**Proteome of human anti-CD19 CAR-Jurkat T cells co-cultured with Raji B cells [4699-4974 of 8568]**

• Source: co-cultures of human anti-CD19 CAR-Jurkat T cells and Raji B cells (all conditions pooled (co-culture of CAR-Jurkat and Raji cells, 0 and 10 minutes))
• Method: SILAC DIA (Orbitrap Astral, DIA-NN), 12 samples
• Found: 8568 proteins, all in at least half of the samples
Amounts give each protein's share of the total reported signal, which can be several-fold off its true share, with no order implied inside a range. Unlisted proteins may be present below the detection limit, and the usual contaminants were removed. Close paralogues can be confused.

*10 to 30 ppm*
gene name	protein
AAGAB	Alpha- and gamma-adaptin-binding protein p34
ACBD5	Acyl-CoA-binding domain-containing protein 5
ACSL5	Long-chain-fatty-acid--CoA ligase 5
ACTR3B	Actin-related protein 3B
ADAT2	tRNA-specific adenosine deaminase 2
ADPGK	ADP-dependent glucokinase
AKAP8L	A-kinase anchor protein 8-like
AKT1S1	Proline-rich AKT1 substrate 1
ALAD	Delta-aminolevulinic acid dehydratase
ALDH1A2	Retinal dehydrogenase 2
ALG10B	Dol-P-Glc:Glc(2)Man(9)GlcNAc(2)-PP-Dol alpha-1,2-glucosyltransferase
ALOX5	Polyunsaturated fatty acid 5-lipoxygenase
AMFR	E3 ubiquitin-protein ligase AMFR
ANAPC5	Anaphase-promoting complex subunit 5
APOL2	Apolipoprotein L2
ARHGEF18	Rho guanine nucleotide exchange factor 18
ARL6IP1	ADP-ribosylation factor-like protein 6-interacting protein 1
ATE1	Arginyl-tRNA--protein transferase 1
ATG2B	Autophagy-related protein 2 homolog B
AUH	Methylglutaconyl-CoA hydratase, mitochondrial
AVL9	Late secretory pathway protein AVL9 homolog
BCAS3	BCAS3 microtubule associated cell migration factor
BCL2L1	Bcl-2-like protein 1
BECN1	Beclin-1
BET1L	BET1-like protein
BRD2	Bromodomain-containing protein 2
C1orf52	UPF0690 protein C1orf52
C5orf22	UPF0489 protein C5orf22
C8orf82	UPF0598 protein C8orf82
CABIN1	Calcineurin-binding protein cabin-1
CBLB	E3 ubiquitin-protein ligase CBL-B
CBX4	E3 SUMO-protein ligase CBX4
CCDC82	Coiled-coil domain-containing protein 82
CD58	Lymphocyte function-associated antigen 3
CENPP	Centromere protein P
CEP55	Centrosomal protein of 55 kDa
CEP85	Centrosomal protein of 85 kDa
CHM	Rab proteins geranylgeranyltransferase component A 1
CNOT4	CCR4-NOT transcription complex subunit 4
CNST	Consortin
COMMD3	COMM domain-containing protein 3
CRBN	Protein cereblon
CTDSP1	Carboxy-terminal domain RNA polymerase II polypeptide A small phosphatase 1
CYP20A1	Cytochrome P450 20A1
CYP51A1	Lanosterol 14-alpha demethylase
DCTN5	Dynactin subunit 5
DDX11	ATP-dependent DNA helicase DDX11
DGCR6L	Protein DGCR6L
DHX33	ATP-dependent RNA helicase DHX33
DNAJB6	DnaJ homolog subfamily B member 6
DNAJC5	DnaJ homolog subfamily C member 5
DNASE2	Deoxyribonuclease-2-alpha
DNTT	DNA nucleotidylexotransferase
DPCD	Protein DPCD
DPH1	2-(3-amino-3-carboxypropyl)histidine synthase subunit 1
DPH6	Diphthine--ammonia ligase
DSCC1	Sister chromatid cohesion protein DCC1
DTWD1	tRNA-uridine aminocarboxypropyltransferase 1
DTX1	E3 ubiquitin-protein ligase DTX1
DUSP22	Dual specificity protein phosphatase 22
EAPP	E2F-associated phosphoprotein
ECD	Protein ecdysoneless homolog
EEF1AKMT2	EEF1A lysine methyltransferase 2
EFCAB6	EF-hand calcium-binding domain-containing protein 6
EFHD1	EF-hand domain-containing protein D1
EIF1AD	Probable RNA-binding protein EIF1AD
ELP6	Elongator complex protein 6
EMC4	ER membrane protein complex subunit 4
EPHX1	Epoxide hydrolase 1
ERCC2	General transcription and DNA repair factor IIH helicase subunit XPD
FAM120C	Constitutive coactivator of PPAR-gamma-like protein 2
FAM184A	Protein FAM184A
FAN1	Fanconi-associated nuclease 1
FASTKD3	FAST kinase domain-containing protein 3, mitochondrial
FBXL19	F-box/LRR-repeat protein 19
FBXO38	F-box only protein 38
FCER2	Low affinity immunoglobulin epsilon Fc receptor
FN3KRP	Ketosamine-3-kinase
FNBP1L	Formin-binding protein 1-like
FRA10AC1	Protein FRA10AC1
FSIP2	Fibrous sheath-interacting protein 2
FUT8	Alpha-(1,6)-fucosyltransferase
GAA	Lysosomal alpha-glucosidase
GANC	Neutral alpha-glucosidase C
GATD1	Glutamine amidotransferase-like class 1 domain-containing protein 1
GCFC2	Intron Large complex component GCFC2
GEMIN6	Gem-associated protein 6
GLB1	Beta-galactosidase
GOLPH3L	Golgi phosphoprotein 3-like
GPR107	Protein GPR107
GRAP	GRB2-related adapter protein
GSTCD	Glutathione S-transferase C-terminal domain-containing protein
HERC1	Probable E3 ubiquitin-protein ligase HERC1
HJURP	Holliday junction recognition protein
HS1BP3	HCLS1-binding protein 3
IL4I1	L-amino-acid oxidase
IQSEC1	IQ motif and SEC7 domain-containing protein 1
IRAK4	Interleukin-1 receptor-associated kinase 4
ITGA5	Integrin alpha-5
JAGN1	Protein jagunal homolog 1
KCTD15	BTB/POZ domain-containing protein KCTD15
KDM3A	Lysine-specific demethylase 3A
KHDC4	KH homology domain-containing protein 4
KIAA2013	Uncharacterized protein KIAA2013
KIFBP	KIF-binding protein
KLC4	Kinesin light chain 4
KTI12	Protein KTI12 homolog
KYAT1	Kynurenine--oxoglutarate transaminase 1
LCOR	Ligand-dependent corepressor
LENG8	Leukocyte receptor cluster member 8
LMO4	LIM domain transcription factor LMO4
LPP	Lipoma-preferred partner
LRCH1	Leucine-rich repeat and calponin homology domain-containing protein 1
LRRC1	Leucine-rich repeat-containing protein 1
LRRC41	Leucine-rich repeat-containing protein 41
LSM14B	Protein LSM14 homolog B
MADD	MAP kinase-activating death domain protein
MAP2K6	Dual specificity mitogen-activated protein kinase kinase 6
MAPT	Microtubule-associated protein tau
MCU	Calcium uniporter protein, mitochondrial
MCUR1	Mitochondrial calcium uniporter regulator 1
MED15	Mediator of RNA polymerase II transcription subunit 15
MED22	Mediator of RNA polymerase II transcription subunit 22
MED24	Mediator of RNA polymerase II transcription subunit 24
MELK	Maternal embryonic leucine zipper kinase
MIER1	Mesoderm induction early response protein 1
MINPP1	Multiple inositol polyphosphate phosphatase 1
MORC2	ATPase MORC2
MPC1	Mitochondrial pyruvate carrier 1
MRTFB	Myocardin-related transcription factor B
MT-ND1	NADH-ubiquinone oxidoreductase chain 1
MTCH1	Mitochondrial carrier homolog 1
MTFMT	Methionyl-tRNA formyltransferase, mitochondrial
MTHFS	5-formyltetrahydrofolate cyclo-ligase
MTM1	Myotubularin
MTMR1	Phosphatidylinositol-3-phosphate phosphatase MTMR1
MTMR14	Phosphatidylinositol-3,5-bisphosphate 3-phosphatase MTMR14
MTMR9	Myotubularin-related protein 9
MYADM	Myeloid-associated differentiation marker
NAA30	N-alpha-acetyltransferase 30
NCOA3	Nuclear receptor coactivator 3
NCOA7	Nuclear receptor coactivator 7
NDE1	Nuclear distribution protein nudE homolog 1
NDRG4	Protein NDRG4
NEPRO	Nucleolus and neural progenitor protein
NFU1	NFU1 iron-sulfur cluster scaffold homolog, mitochondrial
NMI	N-myc-interactor
NSMCE2	E3 SUMO-protein ligase NSE2
NTHL1	Endonuclease III-like protein 1
NUDCD3	NudC domain-containing protein 3
OTOF	Otoferlin
OTUD4	OTU domain-containing protein 4
PARP2	Poly [ADP-ribose] polymerase 2
PCIF1	mRNA (2'-O-methyladenosine-N(6)-)-methyltransferase
PDCL	Phosducin-like protein
PDPK1	3-phosphoinositide-dependent protein kinase 1
PDPR	Pyruvate dehydrogenase phosphatase regulatory subunit, mitochondrial
PFKFB2	6-phosphofructo-2-kinase/fructose-2,6-bisphosphatase 2
PHKA2	Phosphorylase b kinase regulatory subunit alpha, liver isoform
PIGT	GPI-anchor transamidase component PIGT
PKMYT1	Membrane-associated tyrosine- and threonine-specific cdc2-inhibitory kinase
PLCH1	1-phosphatidylinositol 4,5-bisphosphate phosphodiesterase eta-1
PLEKHF1	Pleckstrin homology domain-containing family F member 1
PLEKHM2	Pleckstrin homology domain-containing family M member 2
PLXNB2	Plexin-B2
PMM1	Phosphomannomutase 1
PNPLA6	Patatin-like phospholipase domain-containing protein 6
POGLUT2	Protein O-glucosyltransferase 2
POLE2	DNA polymerase epsilon subunit 2
POLR2I	DNA-directed RNA polymerase II subunit RPB9
POLR3G	DNA-directed RNA polymerase III subunit RPC7
POP5	Ribonuclease P/MRP protein subunit POP5
PPCDC	Phosphopantothenoylcysteine decarboxylase
PRAME	Melanoma antigen preferentially expressed in tumors
PTAR1	Protein prenyltransferase alpha subunit repeat-containing protein 1
PTP4A1	Protein tyrosine phosphatase type IVA 1
PTPRA	Receptor-type tyrosine-protein phosphatase alpha
PXDN	Peroxidasin homolog
QPCTL	Glutaminyl-peptide cyclotransferase-like protein
RAB30	Ras-related protein Rab-30
RABGEF1	Rab5 GDP/GTP exchange factor
RABL2B	Rab-like protein 2B
RAI1	Retinoic acid-induced protein 1
RANBP10	Ran-binding protein 10
RANBP9	Ran-binding protein 9
RASA2	Ras GTPase-activating protein 2
RBKS	Ribokinase
RBL2	Retinoblastoma-like protein 2
RBM5	RNA-binding protein 5
RECQL4	ATP-dependent DNA helicase Q4
RFK	Riboflavin kinase
RFX7	DNA-binding protein RFX7
RILPL2	RILP-like protein 2
RLIM	E3 ubiquitin-protein ligase RLIM
RMC1	Regulator of MON1-CCZ1 complex
RSPRY1	RING finger and SPRY domain-containing protein 1
RUFY3	Protein RUFY3
RXRA	Retinoic acid receptor RXR-alpha
SBF1	Myotubularin-related protein 5
SCAMP2	Secretory carrier-associated membrane protein 2
SCRN2	Secernin-2
SDHC	Succinate dehydrogenase cytochrome b560 subunit, mitochondrial
SEC14L6	SEC14-like protein 6
SELL	L-selectin
SERPINB6	Serpin B6
SETD6	N-lysine methyltransferase SETD6
SGTB	Small glutamine-rich tetratricopeptide repeat-containing protein beta
SH3PXD2B	SH3 and PX domain-containing protein 2B
SIRT2	NAD-dependent protein deacetylase sirtuin-2
SIRT5	NAD-dependent protein deacylase sirtuin-5, mitochondrial
SLC25A31	ADP/ATP translocase 4
SLC25A44	Solute carrier family 25 member 44
SLC30A7	Zinc transporter 7
SLC35B2	Adenosine 3'-phospho 5'-phosphosulfate transporter 1
SLC38A1	Sodium-coupled neutral amino acid symporter 1
SLC39A7	Zinc transporter SLC39A7
SLC4A7	Sodium bicarbonate cotransporter 3
SMAD1	Mothers against decapentaplegic homolog 1
SMARCA2	SWI/SNF-related matrix-associated actin-dependent regulator of chromatin subfamily A member 2
SMIM20	Small integral membrane protein 20
SNAPIN	SNARE-associated protein Snapin
SORT1	Sortilin
SP110	Sp110 nuclear body protein
SPART	Spartin
SPECC1	Cytospin-B
STRIP1	Striatin-interacting protein 1
SUPT3H	Transcription initiation protein SPT3 homolog
SUPT7L	STAGA complex 65 subunit gamma
SYF2	Pre-mRNA-splicing factor SYF2
SYNGR1	Synaptogyrin-1
SZRD1	SUZ RNA-binding domain-containing
TAB1	TGF-beta-activated kinase 1 and MAP3K7-binding protein 1
TADA3	Transcriptional adapter 3
TAF10	Transcription initiation factor TFIID subunit 10
TAF3	Transcription initiation factor TFIID subunit 3
TAF6	Transcription initiation factor TFIID subunit 6
TAF7	Transcription initiation factor TFIID subunit 7
TATDN3	Deoxyribonuclease TATDN3
TBC1D24	TBC1 domain family member 24
TCAF1	TRPM8 channel-associated factor 1
TDRKH	Tudor and KH domain-containing protein
TGS1	Trimethylguanosine synthase
TICAM1	TIR domain-containing adapter molecule 1
TIMMDC1	Complex I assembly factor TIMMDC1, mitochondrial
TMBIM6	Bax inhibitor 1
TMEM131L	Transmembrane protein 131-like
TMEM87B	Transmembrane protein 87B
TOPBP1	DNA topoisomerase 2-binding protein 1
TOR1AIP2	Torsin-1A-interacting protein 2
TOX	Thymocyte selection-associated high mobility group box protein TOX
TP53	Cellular tumor antigen p53
TRAF2	TNF receptor-associated factor 2
TRIM38	E3 ubiquitin-protein ligase TRIM38
TTN	Titin
TUSC3	Dolichyl-diphosphooligosaccharide--protein glycosyltransferase subunit TUSC3
UCK1	Uridine-cytidine kinase 1
UCKL1	Uridine-cytidine kinase-like 1
UIMC1	BRCA1-A complex subunit RAP80
URI1	Unconventional prefoldin RPB5 interactor 1
USP16	Ubiquitin carboxyl-terminal hydrolase 16
USP25	Ubiquitin carboxyl-terminal hydrolase 25
VARS2	Valine--tRNA ligase, mitochondrial
VKORC1L1	Vitamin K epoxide reductase complex subunit 1-like protein 1
WASH3P/WASH2P	Putative WAS protein family homolog 3
WDR45B	WD repeat domain phosphoinositide-interacting protein 3
WDR73	Integrator complex assembly factor WDR73
WRAP73	WD repeat-containing protein WRAP73
WWOX	WW domain-containing oxidoreductase
YY2	Transcription factor YY2
ZBTB2	Zinc finger and BTB domain-containing protein 2
ZNF281	Zinc finger protein 281
ZNF384	Zinc finger protein 384
ZNF655	Zinc finger protein 655
ZNF830	Zinc finger protein 830
ZNFX1	NFX1-type zinc finger-containing protein 1
ZSWIM8	Zinc finger SWIM domain-containing protein 8